**pnn-1, Pinin/SDK/MemA protein domain-containing protein, Caenorhabditis elegans**

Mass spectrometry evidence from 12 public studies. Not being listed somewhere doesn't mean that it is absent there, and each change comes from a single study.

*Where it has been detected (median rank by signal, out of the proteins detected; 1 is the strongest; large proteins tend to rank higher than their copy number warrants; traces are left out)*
whole organism  no. 1600 of 4800 (4 studies, 1200 to 2000)
gonad  no. 1200 of 2500 (1 study)
young adult  no. 2300 of 5200 (2 studies, 1700 to 3000)
whole animal  no. 2600 of 5000 (3 studies, 2400 to 2700)

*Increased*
polysome fraction of Caenorhabditis elegans | GCN1 mutant vs wild type, young | 1.7× (n=3)
insoluble protein aggregates from Caenorhabditis elegans | day 6 vs day 0, wild type | 19× (n=3)

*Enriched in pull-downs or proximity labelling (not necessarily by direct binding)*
streptavidin pull-downs of biotinylated proteins from whole Caenorhabditis elegans animals | DAF-16::TurboID pull-down in daf-2(e1370) vs control line pull-down | quantified only in DAF-16 daf-2 (n=3)
oligo(dT) pull-downs from young adult wild-type Caenorhabditis elegans worms | UV-crosslinked vs non-crosslinked oligo(dT) capture, wild type | quantified only in WT crosslinked (n=2)

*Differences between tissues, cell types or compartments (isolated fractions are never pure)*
Caenorhabditis elegans | gonad vs intestine, tissue pooled from five worms | 18× higher (n=4)